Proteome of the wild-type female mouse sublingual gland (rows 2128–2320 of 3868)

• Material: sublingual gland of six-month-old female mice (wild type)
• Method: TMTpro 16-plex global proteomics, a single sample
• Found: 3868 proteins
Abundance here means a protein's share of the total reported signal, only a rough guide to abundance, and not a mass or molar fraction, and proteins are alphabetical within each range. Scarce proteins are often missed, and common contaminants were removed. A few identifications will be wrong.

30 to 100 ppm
ATP-binding cassette sub-family F member 3 (Abcf3) [Q8K268]; Phosphatidylserine lipase ABHD16A (Abhd16a) [Q9Z1Q2]; Acyl-coenzyme A thioesterase 2, mitochondrial (Acot2) [Q9QYR9]; Prostatic acid phosphatase (Acp3) [Q8CE08]; Adiponectin (Adipoq) [Q60994]; ADP-ribosylhydrolase ARH3 (Adprs) [Q8CG72]; AH receptor-interacting protein (Aip) [O08915]; A-kinase anchor protein 8 (Akap8) [Q9DBR0]; 1,5-anhydro-D-fructose reductase (Akr1e2) [Q9DCT1]; AP-1 complex subunit mu-1 (Ap1m1) [P35585].
MICOS complex subunit Mic26 (Apoo) [Q9DCZ4]; Aquaporin-5 (Aqp5) [Q9WTY4]; Rho GTPase-activating protein 17 (Arhgap17) [Q3UIA2]; ADP-ribosylation factor-like protein 3 (Arl3) [Q9WUL7]; Armadillo repeat-containing protein 10 (Armc10) [Q9D0L7]; Actin-related protein 2/3 complex subunit 1A (Arpc1a) [Q9R0Q6]; Arylsulfatase B (Arsb) [P50429]; Autophagy-related protein 16-1 (Atg16l1) [Q8C0J2]; Autophagy protein 5 (Atg5) [Q99J83]; Sarcoplasmic/endoplasmic reticulum calcium ATPase 1 (Atp2a1) [Q8R429].
Beta-1,4 N-acetylgalactosaminyltransferase 1 (B4galnt1) [Q09200]; Large proline-rich protein BAG6 (Bag6) [Q9Z1R2]; BAR/IMD domain-containing adapter protein 2-like 1 (Baiap2l1) [Q9DBJ3]; Basal cell adhesion molecule (Bcam) [Q9R069]; Vesicle transport protein SEC20 (Bnip1) [Q6QD59]; Calcium-binding protein 39-like (Cab39l) [Q9DB16]; Calmodulin-regulated spectrin-associated protein 3 (Camsap3) [Q80VC9]; Coiled-coil domain-containing protein 25 (Ccdc25) [Q78PG9]; Cysteine and histidine-rich domain-containing protein 1 (Chordc1) [Q9D1P4]; Carbohydrate sulfotransferase 9 (Chst9) [Q76EC5].
ATP-dependent clpX-like chaperone, mitochondrial (Clpx) [Q9JHS4]; Carboxymethylenebutenolidase homolog (Cmbl) [Q8R1G2]; Conserved oligomeric Golgi complex subunit 8 (Cog8) [Q9JJA2]; Collagen alpha-1(XI) chain (Col11a1) [Q61245]; COP9 signalosome complex subunit 8 (Cops8) [Q8VBV7]; Cytochrome c oxidase copper chaperone (Cox17) [P56394]; Crk-like protein (Crkl) [P47941]; Peroxisomal carnitine O-octanoyltransferase (Crot) [Q9DC50]; Casein kinase II subunit beta (Csnk2b) [P67871]; Cullin-1 (Cul1) [Q9WTX6].
Cullin-2 (Cul2) [Q9D4H8]; Protein CASP (Cux1) [P70403]; DDRGK domain-containing protein 1 (Ddrgk1) [Q80WW9]; Deoxyribose-phosphate aldolase (Dera) [Q91YP3]; DnaJ homolog subfamily A member 3, mitochondrial (Dnaja3) [Q99M87]; Protein dpy-30 homolog (Dpy30) [Q99LT0]; Dr1-associated corepressor (Drap1) [Q9D6N5]; Developmentally-regulated GTP-binding protein 2 (Drg2) [Q9QXB9]; Enhancer of mRNA-decapping protein 4 (Edc4) [Q3UJB9]; Eukaryotic translation elongation factor 1 epsilon-1 (Eef1e1) [Q9D1M4].
Eukaryotic elongation factor 2 kinase (Eef2k) [O08796]; EH domain-containing protein 3 (Ehd3) [Q9QXY6]; Peroxisomal bifunctional enzyme (Ehhadh) [Q9DBM2]; ER membrane protein complex subunit 1 (Emc1) [Q8C7X2]; Cytosolic endo-beta-N-acetylglucosaminidase (Engase) [Q8BX80]; Endoplasmic reticulum lectin 1 (Erlec1) [Q8VEH8]; Epithelial splicing regulatory protein 1 (Esrp1) [Q3US41]; Protein FAM136A (Fam136a) [Q9CR98]; Glycosaminoglycan xylosylkinase (Fam20b) [Q8VCS3]; Fetuin-B (Fetub) [Q9QXC1].
Fibroleukin (Fgl2) [P12804]; FK506-binding protein 15 (Fkbp15) [Q6P9Q6]; Formin-like protein 1 (Fmnl1) [Q9JL26]; Ketosamine-3-kinase (Fn3krp) [Q8K274]; Folate receptor alpha (Folr1) [P35846]; Protein furry homolog (Fry) [E9Q8I9]; Alpha-ketoglutarate-dependent dioxygenase FTO (Fto) [Q8BGW1]; H/ACA ribonucleoprotein complex subunit 1 (Gar1) [Q9CY66]; Elongation factor G, mitochondrial (Gfm1) [Q8K0D5]; Glutaredoxin-related protein 5, mitochondrial (Glrx5) [Q80Y14].
Cytokine-like nuclear factor N-PAC (Glyr1) [Q922P9]; Guanine nucleotide-binding protein subunit alpha-13 (Gna13) [P27601]; Glucosamine-6-phosphate deaminase 2 (Gnpda2) [Q9CRC9]; Protein GPR108 (Gpr108) [Q91WD0]; Alanine aminotransferase 1 (Gpt) [Q8QZR5]; Glutathione peroxidase 2 (Gpx2) [Q9JHC0]; GTP-binding protein 1 (Gtpbp1) [O08582]; Glycogenin-1 (Gyg1) [Q9R062]; Hepatoma-derived growth factor-related protein 2 (Hdgfl2) [Q3UMU9]; Heat shock-related 70 kDa protein 2 (Hspa2) [P17156].
Immunoglobulin kappa chain variable 6-17 (Igkv6-17) [P01633]; 2-hydroxyacyl-CoA lyase 2 (Ilvbl) [Q8BU33]; Inosine-5'-monophosphate dehydrogenase 2 (Impdh2) [P24547]; Interferon-stimulated gene 20 kDa protein (Isg20) [Q9JL16]; Isochorismatase domain-containing protein 2B (Isoc2b) [Q9DCC7]; Integrin alpha-V (Itgav) [P43406]; Integrin beta-2 (Itgb2) [P11835]; Inositol 1,4,5-trisphosphate-gated calcium channel ITPR1 (Itpr1) [P11881]; Inositol 1,4,5-trisphosphate-gated calcium channel ITPR2 (Itpr2) [Q9Z329]; Immunoglobulin J chain (Jchain) [P01592].
Laminin subunit alpha-3 (Lama3) [Q61789]; Ragulator complex protein LAMTOR1 (Lamtor1) [Q9CQ22]; Lipase maturation factor 2 (Lmf2) [Q8C3X8]; Alpha-2-macroglobulin receptor-associated protein (Lrpap1) [P55302]; Leucine-rich repeat-containing protein 1 (Lrrc1) [Q80VQ1]; Tyrosine-protein kinase Lyn (Lyn) [P25911]; Mitogen-activated protein kinase 9 (Mapk9) [Q9WTU6]; MARCKS-related protein (Marcksl1) [P28667]; Mitochondrial antiviral-signaling protein (Mavs) [Q8VCF0]; Mannose-6-phosphate isomerase (Mpi) [Q924M7].
55 kDa erythrocyte membrane protein (Mpp1) [P70290]; Methionine-R-sulfoxide reductase B3, mitochondrial (Msrb3) [Q8BU85]; Metaxin-2 (Mtx2) [O88441]; Major urinary protein 5 (Mup5) [P11591]; N-alpha-acetyltransferase 50 (Naa50) [Q6PGB6]; N-acetyl-D-glucosamine kinase (Nagk) [Q9QZ08]; Nicotinate phosphoribosyltransferase (Naprt) [Q8CC86]; Nuclear autoantigenic sperm protein (Nasp) [Q99MD9]; Nicastrin (Ncstn) [P57716]; NADH dehydrogenase [ubiquinone] 1 beta subcomplex subunit 11, mitochondrial (Ndufb11) [O09111].
Bis(5'-nucleosyl)-tetraphosphatase [asymmetrical] (Nudt2) [P56380]; Nuclear pore complex protein Nup54 (Nup54) [Q8BTS4]; H-2 class II histocompatibility antigen, A-U beta chain (P06344); Protein kinase C and casein kinase II substrate protein 3 (Pacsin3) [Q99JB8]; Myomegalin (Pde4dip) [Q80YT7]; Prefoldin subunit 5 (Pfdn5) [Q9WU28]; Phosphoglucomutase-like protein 5 (Pgm5) [Q8BZF8]; Phosphatidylinositol 4-kinase alpha (Pi4ka) [E9Q3L2]; GPI-anchor transamidase (Pigk) [Q9CXY9]; Phosphatidylinositol 3-kinase regulatory subunit alpha (Pik3r1) [P26450].
Phosphatidylinositol 5-phosphate 4-kinase type-2 gamma (Pip4k2c) [Q91XU3]; Serine/threonine-protein kinase N1 (Pkn1) [P70268]; 1-phosphatidylinositol 4,5-bisphosphate phosphodiesterase gamma-2 (Plcg2) [Q8CIH5]; Peptidyl-prolyl cis-trans isomerase H (Ppih) [Q9D868]; Serine/threonine-protein phosphatase 6 catalytic subunit (Ppp6c) [Q9CQR6]; Serine/threonine-protein phosphatase 6 regulatory subunit 3 (Ppp6r3) [Q922D4]; Peroxiredoxin-4 (Prdx4) [O08807]; 5'-AMP-activated protein kinase catalytic subunit alpha-1 (Prkaa1) [Q5EG47]; Proteasome subunit beta type-9 (Psmb9) [P28076]; N-acetyltaurine hydrolase (Pter) [Q60866].
Inactive tyrosine-protein kinase 7 (Ptk7) [Q8BKG3]; Geranylgeranyl transferase type-2 subunit alpha (Rabggta) [Q9JHK4]; Ran-binding protein 3 (Ranbp3) [Q9CT10]; Rap1 GTPase-GDP dissociation stimulator 1 (Rap1gds1) [E9Q912]; Splicing factor 45 (Rbm17) [Q8JZX4]; Pre-mRNA-splicing factor RBM22 (Rbm22) [Q8BHS3]; E3 ubiquitin-protein ligase RBX1 (Rbx1) [P62878]; Retinol dehydrogenase 14 (Rdh14) [Q9ERI6]; Mitochondrial Rho GTPase 1 (Rhot1) [Q8BG51]; Regulator of microtubule dynamics protein 1 (Rmdn1) [Q9DCV4].
Ribonuclease T2-A (Rnaset2a) [C0HKG5]; Ribosomal protein S6 kinase alpha-3 (Rps6ka3) [P18654]; Sec1 family domain-containing protein 2 (Scfd2) [Q8BTY8]; Syndecan-4 (Sdc4) [O35988]; Selenoprotein S (Selenos) [Q9BCZ4]; O-phosphoseryl-tRNA(Sec) selenium transferase (Sepsecs) [Q6P6M7]; Endophilin-B2 (Sh3glb2) [Q8R3V5]; SH3 domain-containing kinase-binding protein 1 (Sh3kbp1) [Q8R550]; Mitochondrial carnitine/acylcarnitine carrier protein (Slc25a20) [Q9Z2Z6]; Zinc transporter 7 (Slc30a7) [Q9JKN1].
Sodium/hydrogen exchanger 1 (Slc9a1) [Q61165]; SWI/SNF-related matrix-associated actin-dependent regulator of chromatin subfamily A member 4 (Smarca4) [Q3TKT4]; U1 small nuclear ribonucleoprotein A (Snrpa) [Q62189]; Small nuclear ribonucleoprotein E (Snrpe) [P62305]; Sterol O-acyltransferase 1 (Soat1) [Q61263]; Signal peptidase complex subunit 1 (Spcs1) [Q9D958]; Spectrin alpha chain, erythrocytic 1 (Spta1) [P08032]; Signal recognition particle 14 kDa protein (Srp14) [P16254]; E3 ubiquitin-protein ligase CHIP (Stub1) [Q9WUD1]; Syntaxin-16 (Stx16) [Q8BVI5].
Syntaxin-8 (Stx8) [O88983]; Supervillin (Svil) [Q8K4L3]; Symplekin (Sympk) [Q80X82]; Synaptophysin-like protein 1 (Sypl1) [O09117]; Synaptotagmin-like protein 1 (Sytl1) [Q99N80]; Serine/threonine-protein kinase TAO3 (Taok3) [Q8BYC6]; Tubulin-folding cofactor B (Tbcb) [Q9D1E6]; Tubulin-specific chaperone D (Tbcd) [Q8BYA0]; Transducin beta-like protein 2 (Tbl2) [Q9R099]; Thrombospondin-1 (Thbs1) [P35441].
Calcium load-activated calcium channel (Tmco1) [Q921L3]; TOM1-like protein 2 (Tom1l2) [Q5SRX1]; Mitochondrial import receptor subunit TOM22 homolog (Tomm22) [Q9CPQ3]; Tripeptidyl-peptidase 1 (Tpp1) [O89023]; Tumor susceptibility gene 101 protein (Tsg101) [Q61187]; Tetraspanin-13 (Tspan13) [Q9D8C2]; Thioredoxin reductase 2, mitochondrial (Txnrd2) [Q9JLT4]; Uveal autoantigen with coiled-coil domains and ankyrin repeats (Uaca) [Q8CGB3]; Ubiquitin-conjugating enzyme E2 Z (Ube2z) [Q3UE37]; Ubiquilin-2 (Ubqln2) [Q9QZM0].
UBX domain-containing protein 4 (Ubxn4) [Q8VCH8]; Ufm1-specific protease 2 (Ufsp2) [Q99K23]; Uridine 5'-monophosphate synthase (Umps) [P13439]; 5-hydroxyisourate hydrolase (Urah) [Q9CRB3]; Ubiquitin carboxyl-terminal hydrolase 15 (Usp15) [Q8R5H1]; Vacuolar protein-sorting-associated protein 36 (Vps36) [Q91XD6]; Vitronectin (Vtn) [P29788]; Actin nucleation-promoting factor WASL (Wasl) [Q91YD9]; WD repeat-containing protein 5 (Wdr5) [P61965]; Serine/threonine-protein kinase WNK1 (Wnk1) [P83741].
Protein archease (Zbtb8os) [Q505B7]; Zinc finger protein 330 (Znf330) [Q922H9]; Zinc finger protein ZPR1 (Zpr1) [Q62384].